A0A8D1H7F2 – Catalase, Sus scrofa

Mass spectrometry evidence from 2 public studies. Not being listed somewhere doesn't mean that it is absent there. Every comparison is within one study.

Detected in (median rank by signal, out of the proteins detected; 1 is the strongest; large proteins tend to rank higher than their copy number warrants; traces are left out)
• vocal fold  #320 of 1600 (1 study)
• heart  #410 of 1400 (1 study)
• small intestine submucosa  #560 of 1300 (1 study)